# Insulin-like growth factor-binding protein 4 (Igfbp4), Cricetulus griseus

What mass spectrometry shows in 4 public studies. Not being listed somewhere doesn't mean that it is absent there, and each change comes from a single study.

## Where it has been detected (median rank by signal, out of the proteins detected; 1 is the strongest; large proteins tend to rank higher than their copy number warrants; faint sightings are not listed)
CHO-K1 cells | no. 2000 of 5500 (1 study)

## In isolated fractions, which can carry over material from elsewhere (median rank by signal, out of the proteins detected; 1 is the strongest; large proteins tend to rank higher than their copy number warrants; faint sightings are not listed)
CHO-K1 cells, culture medium | no. 15 of 100 (1 study)
CHO cells, culture medium | no. 170 of 1400 (1 study)

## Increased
concentrated feed (hyperosmolality) vs control medium addition, day 6 — CHO DP-12 cells in fed-batch suspension culture, day 6 — 2.4× (n=4)
ArtB subunit (7.25 µg/ml, 4 h) vs buffer — Chinese hamster ovary CHO-K1 cells — 1.5× (n=4)

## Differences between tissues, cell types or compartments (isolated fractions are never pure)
small extracellular vesicles vs microvesicles, logarithmic phase — Cricetulus griseus CHO-K1 cells — quantified only in EV log phase (n=2)
small extracellular vesicles vs microvesicles, late death phase — Cricetulus griseus CHO-K1 cells — quantified only in EV late death (n=2)
small extracellular vesicles vs soluble host cell protein, logarithmic phase — Cricetulus griseus CHO-K1 cells — 6.3× lower (n=2)
small extracellular vesicles vs soluble host cell protein, late death phase — Cricetulus griseus CHO-K1 cells — 7.9× lower (n=2)